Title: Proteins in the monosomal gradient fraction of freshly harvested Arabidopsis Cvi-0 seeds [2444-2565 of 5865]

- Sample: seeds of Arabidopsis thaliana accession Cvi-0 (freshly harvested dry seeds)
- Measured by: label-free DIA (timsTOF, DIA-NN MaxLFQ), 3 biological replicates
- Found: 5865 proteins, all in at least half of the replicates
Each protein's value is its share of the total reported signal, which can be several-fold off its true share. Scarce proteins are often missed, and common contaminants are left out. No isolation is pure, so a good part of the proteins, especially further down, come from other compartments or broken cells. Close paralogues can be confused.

{"gene": "ACBP1", "accession": "Q9SM23", "protein_name": "Acyl-CoA-binding domain-containing protein 1", "share (ppm)": 29, "usual_location": "cell membrane and secreted"}
{"gene": "AARE", "accession": "Q84LM4", "protein_name": "Acylamino-acid-releasing enzyme", "share (ppm)": 29, "usual_location": "cytoplasm and nucleus"}
{"gene": "MNA5.1", "accession": "Q9FKQ8", "protein_name": "LMBR1-like membrane protein", "share (ppm)": 29, "usual_location": ""}
{"gene": "NASP", "accession": "Q94K88", "protein_name": "Tetratricopeptide repeat (TPR)-like superfamily protein", "share (ppm)": 29, "usual_location": ""}
{"gene": "At5g59870", "accession": "Q9FJE8", "protein_name": "Probable histone H2A.7", "share (ppm)": 29, "usual_location": "nucleus and chromosome"}
{"gene": "RBL2", "accession": "Q9CAN1", "protein_name": "RHOMBOID-like protein 2", "share (ppm)": 29, "usual_location": "Golgi"}
{"gene": "HOS1", "accession": "Q84JU6", "protein_name": "E3 ubiquitin-protein ligase HOS1", "share (ppm)": 29, "usual_location": "nucleus and cytoplasm"}
{"gene": "At1g31830", "accession": "Q9C6S5", "protein_name": "Probable polyamine transporter At1g31830", "share (ppm)": 29, "usual_location": "cell membrane"}
{"gene": "MWF20.9", "accession": "Q94AE4", "protein_name": "AT5g43400/MWF20_9", "share (ppm)": 29, "usual_location": ""}
{"gene": "At5g46560", "accession": "F4KHI7", "protein_name": "Man1-Src1p-carboxy-terminal domain protein", "share (ppm)": 28, "usual_location": ""}
{"gene": "FSD2", "accession": "Q9LU64", "protein_name": "Superoxide dismutase [Fe] 2, chloroplastic", "share (ppm)": 28, "usual_location": "plastid and chloroplast"}
{"gene": "AAE7", "accession": "Q8VZF1", "protein_name": "Acetate/butyrate--CoA ligase AAE7, peroxisomal", "share (ppm)": 28, "usual_location": "peroxisome"}
{"gene": "MUR4", "accession": "Q9SA77", "protein_name": "UDP-arabinose 4-epimerase 1", "share (ppm)": 28, "usual_location": "Golgi"}
{"gene": "ABCF3", "accession": "Q8H0V6", "protein_name": "ABC transporter F family member 3", "share (ppm)": 28, "usual_location": ""}
{"gene": "At2g18340", "accession": "Q9ZPW6", "protein_name": "Late embryogenesis abundant domain-containing protein / LEA domain-containing protein", "share (ppm)": 28, "usual_location": ""}
{"gene": "VPS51", "accession": "Q0WQ75", "protein_name": "Vacuolar protein sorting-associated protein 51 homolog", "share (ppm)": 28, "usual_location": "Golgi and recycling endosome"}
{"gene": "CEP1", "accession": "Q9FGR9", "protein_name": "KDEL-tailed cysteine endopeptidase CEP1", "share (ppm)": 28, "usual_location": "endoplasmic reticulum and vacuole"}
{"gene": "AT2G04280.1", "accession": "Q9SI07", "protein_name": "At2g04280", "share (ppm)": 28, "usual_location": ""}
{"gene": "CSI1", "accession": "F4IIM1", "protein_name": "Protein CELLULOSE SYNTHASE INTERACTIVE 1", "share (ppm)": 28, "usual_location": "cell membrane and Golgi"}
{"gene": "At4g33820", "accession": "Q84WT5", "protein_name": "Endo-1,4-beta-xylanase 5-like", "share (ppm)": 28, "usual_location": ""}
{"gene": "HEN2", "accession": "Q9ZVW2", "protein_name": "DExH-box ATP-dependent RNA helicase DExH10", "share (ppm)": 28, "usual_location": "nucleus and nucleoplasm"}
{"gene": "TIF3D1", "accession": "P56820", "protein_name": "Eukaryotic translation initiation factor 3 subunit D", "share (ppm)": 28, "usual_location": "cytoplasm"}
{"gene": "TPS11", "accession": "Q9ZV48", "protein_name": "Probable alpha,alpha-trehalose-phosphate synthase [UDP-forming] 11", "share (ppm)": 28, "usual_location": ""}
{"gene": "DL3551W", "accession": "F4JJC1", "protein_name": "HAT transposon superfamily", "share (ppm)": 28, "usual_location": ""}
{"gene": "At5g24490", "accession": "Q94K97", "protein_name": "30S ribosomal protein", "share (ppm)": 28, "usual_location": ""}
{"gene": "At5g64430", "accession": "Q9FGF3", "protein_name": "At5g64430", "share (ppm)": 28, "usual_location": ""}
{"gene": "At3g33530", "accession": "F4JCM7", "protein_name": "Transducin family protein / WD-40 repeat family protein", "share (ppm)": 28, "usual_location": ""}
{"gene": "PDIL5-1", "accession": "Q8GYD1", "protein_name": "Protein disulfide-isomerase 5-1", "share (ppm)": 28, "usual_location": ""}
{"gene": "BGLU40", "accession": "Q9FZE0", "protein_name": "Beta-glucosidase 40", "share (ppm)": 28, "usual_location": ""}
{"gene": "BGLU25", "accession": "O82772", "protein_name": "Probable inactive beta-glucosidase 25", "share (ppm)": 28, "usual_location": ""}
{"gene": "IDH2/IDH1", "accession": "P93032", "protein_name": "Isocitrate dehydrogenase [NAD] regulatory subunit 2, mitochondrial", "share (ppm)": 28, "usual_location": "mitochondrion"}
{"gene": "At1g73180", "accession": "Q9CAT3", "protein_name": "Eukaryotic translation initiation factor 2A", "share (ppm)": 28, "usual_location": ""}
{"gene": "At2g25520", "accession": "Q9SKJ7", "protein_name": "Probable sugar phosphate/phosphate translocator At2g25520", "share (ppm)": 28, "usual_location": "membrane"}
{"gene": "LON2", "accession": "O64948", "protein_name": "Lon protease homolog 2, peroxisomal", "share (ppm)": 28, "usual_location": "peroxisome"}
{"gene": "PAS1", "accession": "Q7DMA9", "protein_name": "Peptidyl-prolyl cis-trans isomerase PASTICCINO1", "share (ppm)": 28, "usual_location": "endoplasmic reticulum and cytoplasm"}
{"gene": "UGT89B1", "accession": "Q9C9B0", "protein_name": "Flavonol 3-O-glucosyltransferase UGT89B1", "share (ppm)": 28, "usual_location": ""}
{"gene": "SUVR5", "accession": "O64827", "protein_name": "Histone-lysine N-methyltransferase SUVR5", "share (ppm)": 28, "usual_location": "nucleus and chromosome"}
{"gene": "GSNAP", "accession": "Q9SPE5", "protein_name": "Gamma-soluble NSF attachment protein", "share (ppm)": 28, "usual_location": "membrane"}
{"gene": "GRF7", "accession": "Q96300", "protein_name": "14-3-3-like protein GF14 nu", "share (ppm)": 28, "usual_location": "nucleus and cytoplasm"}
{"gene": "SKIP16", "accession": "Q9LND7", "protein_name": "F-box protein SKIP16", "share (ppm)": 28, "usual_location": ""}
{"gene": "RFC1", "accession": "Q9C587", "protein_name": "Replication factor C subunit 1", "share (ppm)": 28, "usual_location": "nucleus"}
{"gene": "NRPB10", "accession": "Q8LFJ6", "protein_name": "DNA-directed RNA polymerases II, IV and V subunit 10", "share (ppm)": 28, "usual_location": "nucleus"}
{"gene": "CIPK26", "accession": "Q84VQ3", "protein_name": "CBL-interacting serine/threonine-protein kinase 26", "share (ppm)": 28, "usual_location": "cell membrane"}
{"gene": "PUX4", "accession": "Q8RWU7", "protein_name": "Plant UBX domain-containing protein 4", "share (ppm)": 28, "usual_location": ""}
{"gene": "CYSD2", "accession": "Q9SXS7", "protein_name": "Bifunctional L-3-cyanoalanine synthase/cysteine synthase D2", "share (ppm)": 28, "usual_location": "cytoplasm"}
{"gene": "RZ1A", "accession": "Q9LIN3", "protein_name": "Glycine-rich RNA-binding protein RZ1A", "share (ppm)": 28, "usual_location": "nucleus and cytoplasm"}
{"gene": "MIP2", "accession": "Q9FIN7", "protein_name": "MAG2-interacting protein 2", "share (ppm)": 28, "usual_location": "endoplasmic reticulum"}
{"gene": "PSAT1", "accession": "Q96255", "protein_name": "Phosphoserine aminotransferase 1, chloroplastic", "share (ppm)": 28, "usual_location": "plastid and chloroplast"}
{"gene": "MRI1.6", "accession": "F4KC30", "protein_name": "BNR/Asp-box repeat family protein", "share (ppm)": 28, "usual_location": ""}
{"gene": "RD19A", "accession": "P43296", "protein_name": "Cysteine protease RD19A", "share (ppm)": 28, "usual_location": "lytic vacuole and nucleus"}
{"gene": "F1P2.160", "accession": "Q9SN77", "protein_name": "Transcription regulator/ zinc ion binding protein", "share (ppm)": 28, "usual_location": ""}
{"gene": "SCC3", "accession": "O82265", "protein_name": "Sister-chromatid cohesion protein 3", "share (ppm)": 28, "usual_location": "nucleus and chromosome"}
{"gene": "At2g25910", "accession": "F4ITJ6", "protein_name": "3'-5' exonuclease domain-containing protein / K homology domain-containing protein / KH domain-containing protein", "share (ppm)": 28, "usual_location": ""}
{"gene": "At5g56900", "accession": "Q84WU9", "protein_name": "Zinc finger CCCH domain-containing protein 64", "share (ppm)": 28, "usual_location": ""}
{"gene": "FTRC", "accession": "Q9SJ89", "protein_name": "Ferredoxin-thioredoxin reductase catalytic chain, chloroplastic", "share (ppm)": 28, "usual_location": "plastid and chloroplast"}
{"gene": "GRF9", "accession": "Q96299", "protein_name": "14-3-3-like protein GF14 mu", "share (ppm)": 28, "usual_location": "nucleus and cytoplasm"}
{"gene": "PATL1", "accession": "Q56WK6", "protein_name": "Patellin-1", "share (ppm)": 28, "usual_location": "membrane and cytoplasm"}
{"gene": "At3g13860", "accession": "Q93ZM7", "protein_name": "Chaperonin CPN60-like 2, mitochondrial", "share (ppm)": 28, "usual_location": "mitochondrion"}
{"gene": "EMB1144", "accession": "P57720", "protein_name": "Chorismate synthase, chloroplastic", "share (ppm)": 28, "usual_location": "plastid and chloroplast"}
{"gene": "At1g76140", "accession": "F4I2A0", "protein_name": "Prolyl endopeptidase", "share (ppm)": 28, "usual_location": ""}
{"gene": "ACS", "accession": "B9DGD6", "protein_name": "Acetyl-coenzyme A synthetase, chloroplastic/glyoxysomal", "share (ppm)": 28, "usual_location": "plastid and chloroplast"}
{"gene": "VLN2", "accession": "O81644", "protein_name": "Villin-2", "share (ppm)": 28, "usual_location": "cytoplasm and cytoskeleton"}
{"gene": "rpoB", "accession": "P50546", "protein_name": "DNA-directed RNA polymerase subunit beta", "share (ppm)": 28, "usual_location": "plastid and chloroplast"}
{"gene": "AOR", "accession": "Q9ZUC1", "protein_name": "NADPH-dependent alkenal/one oxidoreductase, chloroplastic", "share (ppm)": 28, "usual_location": "plastid and chloroplast"}
{"gene": "CLC2", "accession": "O04209", "protein_name": "Clathrin light chain 2", "share (ppm)": 28, "usual_location": "cell membrane and cytoplasmic vesicle membrane"}
{"gene": "At1g23120", "accession": "A0A1P8AW70", "protein_name": "Polyketide cyclase/dehydrase and lipid transport superfamily protein", "share (ppm)": 27, "usual_location": ""}
{"gene": "PMP22", "accession": "Q9ZS51", "protein_name": "Peroxisomal membrane protein PMP22", "share (ppm)": 27, "usual_location": "peroxisome"}
{"gene": "CALS12", "accession": "Q9ZT82", "protein_name": "Callose synthase 12", "share (ppm)": 27, "usual_location": "cell membrane"}
{"gene": "SDF2", "accession": "Q93ZE8", "protein_name": "Stromal cell-derived factor 2-like protein", "share (ppm)": 27, "usual_location": "endoplasmic reticulum"}
{"gene": "At1g09480", "accession": "F4I0Z5", "protein_name": "NAD(P)-binding Rossmann-fold superfamily protein", "share (ppm)": 27, "usual_location": ""}
{"gene": "DL3665C", "accession": "F4JJF6", "protein_name": "Glycosyltransferase", "share (ppm)": 27, "usual_location": ""}
{"gene": "GEP", "accession": "Q8VZF3", "protein_name": "Probable glutamyl endopeptidase, chloroplastic", "share (ppm)": 27, "usual_location": "plastid and chloroplast"}
{"gene": "At3g52570", "accession": "Q8VXV0", "protein_name": "AT3g52570/F22O6_50", "share (ppm)": 27, "usual_location": ""}
{"gene": "F19K23.16", "accession": "O04588", "protein_name": "At1g62225", "share (ppm)": 27, "usual_location": ""}
{"gene": "NUP1", "accession": "Q9CAF4", "protein_name": "Nuclear pore complex protein NUP1", "share (ppm)": 27, "usual_location": "nucleus and nuclear pore complex"}
{"gene": "PFK5", "accession": "Q8VYN6", "protein_name": "ATP-dependent 6-phosphofructokinase 5, chloroplastic", "share (ppm)": 27, "usual_location": "plastid and chloroplast"}
{"gene": "CLH2", "accession": "Q9M7I7", "protein_name": "Chlorophyllase-2", "share (ppm)": 27, "usual_location": "cytoplasm and cytosol"}
{"gene": "At1g48610", "accession": "Q94AD1", "protein_name": "Putative DNA-binding protein At1g48610", "share (ppm)": 27, "usual_location": "nucleus"}
{"gene": "AP2M", "accession": "O23140", "protein_name": "AP-2 complex subunit mu", "share (ppm)": 27, "usual_location": "cell membrane and membrane"}
{"gene": "At2g01630", "accession": "Q9ZU91", "protein_name": "Glucan endo-1,3-beta-glucosidase 3", "share (ppm)": 27, "usual_location": "cell membrane"}
{"gene": "GSTF3", "accession": "Q9SLM6", "protein_name": "Glutathione S-transferase F3", "share (ppm)": 27, "usual_location": "cytoplasm and cytosol"}
{"gene": "PDIL5-3", "accession": "Q9LJU2", "protein_name": "Protein disulfide-isomerase 5-3", "share (ppm)": 27, "usual_location": "membrane"}
{"gene": "At4g01410", "accession": "Q9M132", "protein_name": "At4g01410", "share (ppm)": 27, "usual_location": ""}
{"gene": "PILS6", "accession": "Q9LZN2", "protein_name": "Protein PIN-LIKES 6", "share (ppm)": 27, "usual_location": "endoplasmic reticulum"}
{"gene": "CWINV1", "accession": "Q43866", "protein_name": "Beta-fructofuranosidase, insoluble isoenzyme CWINV1", "share (ppm)": 27, "usual_location": "secreted and extracellular space"}
{"gene": "GPAT9", "accession": "Q8GWG0", "protein_name": "Glycerol-3-phosphate acyltransferase 9", "share (ppm)": 27, "usual_location": "endoplasmic reticulum"}
{"gene": "FH13", "accession": "Q9LVN1", "protein_name": "Formin-like protein 13", "share (ppm)": 27, "usual_location": ""}
{"gene": "COAE", "accession": "Q9ZQH0", "protein_name": "Dephospho-CoA kinase", "share (ppm)": 27, "usual_location": "peroxisome"}
{"gene": "AK1", "accession": "Q9LYU8", "protein_name": "Aspartokinase 1, chloroplastic", "share (ppm)": 27, "usual_location": "plastid and chloroplast"}
{"gene": "ELP1", "accession": "Q9FNA4", "protein_name": "Elongator complex protein 1", "share (ppm)": 27, "usual_location": "cytoplasm and nucleus"}
{"gene": "SDH2-2/SDH2-1", "accession": "Q8LB02", "protein_name": "Succinate dehydrogenase [ubiquinone] iron-sulfur subunit 2, mitochondrial", "share (ppm)": 27, "usual_location": "mitochondrion"}
{"gene": "At3g55410", "accession": "F4IWV2", "protein_name": "2-oxoglutarate dehydrogenase, mitochondrial", "share (ppm)": 27, "usual_location": ""}
{"gene": "At2g44525", "accession": "Q8RUX8", "protein_name": "NADH dehydrogenase [ubiquinone] 1 alpha subcomplex assembly factor 3", "share (ppm)": 27, "usual_location": ""}
{"gene": "NPU", "accession": "Q8L776", "protein_name": "ATP-dependent helicase/deoxyribonuclease subunit B", "share (ppm)": 27, "usual_location": ""}
{"gene": "At1g09870", "accession": "Q941B2", "protein_name": "Multiple inositol polyphosphate phosphatase 1", "share (ppm)": 27, "usual_location": ""}
{"gene": "psaD1", "accession": "Q9S7H1", "protein_name": "Photosystem I reaction center subunit II-1, chloroplastic", "share (ppm)": 27, "usual_location": "plastid and chloroplast"}
{"gene": "NUP50B", "accession": "Q9LW88", "protein_name": "Nuclear pore complex protein NUP50B", "share (ppm)": 27, "usual_location": "nucleus and nucleoplasm"}
{"gene": "CPK15/CPK21", "accession": "O49717", "protein_name": "Calcium-dependent protein kinase 15", "share (ppm)": 27, "usual_location": "membrane"}
{"gene": "At1g03210", "accession": "A0A1P8ARL5", "protein_name": "Phenazine biosynthesis PhzC/PhzF protein", "share (ppm)": 27, "usual_location": ""}
{"gene": "At3g08960", "accession": "F4IYK6", "protein_name": "ARM repeat superfamily protein", "share (ppm)": 27, "usual_location": ""}
{"gene": "At4g11270", "accession": "Q9SUT4", "protein_name": "Transducin/WD40 repeat-like superfamily protein", "share (ppm)": 27, "usual_location": ""}
{"gene": "At1g66070", "accession": "Q9C8D8", "protein_name": "Eukaryotic translation initiation factor 3 subunit J", "share (ppm)": 27, "usual_location": ""}
{"gene": "At1g52370", "accession": "Q56W16", "protein_name": "Large ribosomal subunit protein uL22c", "share (ppm)": 27, "usual_location": ""}
{"gene": "At5g20940", "accession": "Q8RWM4", "protein_name": "beta-glucosidase", "share (ppm)": 26, "usual_location": ""}
{"gene": "At2g43540", "accession": "O22868", "protein_name": "At2g43540", "share (ppm)": 26, "usual_location": ""}
{"gene": "PMRT15", "accession": "Q8GWT4", "protein_name": "Protein arginine N-methyltransferase 1.5", "share (ppm)": 26, "usual_location": "cytoplasm"}
{"gene": "MES16", "accession": "O23512", "protein_name": "pFDCC methylesterase MES16", "share (ppm)": 26, "usual_location": "cytoplasm"}
{"gene": "GPT2/GPT1", "accession": "Q94B38", "protein_name": "Glucose-6-phosphate/phosphate translocator 2, chloroplastic", "share (ppm)": 26, "usual_location": "plastid and chloroplast"}
{"gene": "U2AF65A", "accession": "O23212", "protein_name": "Splicing factor U2af large subunit A", "share (ppm)": 26, "usual_location": "nucleus"}
{"gene": "NMT1", "accession": "Q9LTR9", "protein_name": "Glycylpeptide N-tetradecanoyltransferase 1", "share (ppm)": 26, "usual_location": "cytoplasm"}
{"gene": "DPMS1", "accession": "Q9LM93", "protein_name": "Dolichol-phosphate mannosyltransferase subunit 1", "share (ppm)": 26, "usual_location": "endoplasmic reticulum"}
{"gene": "CAR6", "accession": "Q9S764", "protein_name": "Protein C2-DOMAIN ABA-RELATED 6", "share (ppm)": 26, "usual_location": "cell membrane and nucleus"}
{"gene": "AAE18", "accession": "Q84P17", "protein_name": "Probable acyl-activating enzyme 18, peroxisomal", "share (ppm)": 26, "usual_location": "peroxisome"}
{"gene": "At4g28706", "accession": "F4JM15", "protein_name": "PfkB-like carbohydrate kinase family protein", "share (ppm)": 26, "usual_location": ""}
{"gene": "PETs", "accession": "Q9SZD6", "protein_name": "Polyprotein of EF-Ts, chloroplastic", "share (ppm)": 26, "usual_location": "plastid and chloroplast"}
{"gene": "ATPD", "accession": "Q9SSS9", "protein_name": "ATP synthase subunit delta, chloroplastic", "share (ppm)": 26, "usual_location": "plastid and chloroplast"}
{"gene": "HDA2", "accession": "Q944K3", "protein_name": "Histone deacetylase 2", "share (ppm)": 26, "usual_location": "nucleus"}
{"gene": "NFD2", "accession": "Q9FYL8", "protein_name": "Protein NUCLEAR FUSION DEFECTIVE 2", "share (ppm)": 26, "usual_location": ""}
{"gene": "LPAT2", "accession": "Q8LG50", "protein_name": "1-acyl-sn-glycerol-3-phosphate acyltransferase 2", "share (ppm)": 26, "usual_location": "endoplasmic reticulum"}
{"gene": "NUP107", "accession": "Q8L748", "protein_name": "Nuclear pore complex protein NUP107", "share (ppm)": 26, "usual_location": "nucleus and nuclear pore complex"}
{"gene": "PUX1", "accession": "Q9LK22", "protein_name": "Plant UBX domain-containing protein 1", "share (ppm)": 26, "usual_location": "cytoplasm"}
{"gene": "At2g29340", "accession": "F4IKM1", "protein_name": "Tropinone reductase homolog At2g29340", "share (ppm)": 26, "usual_location": ""}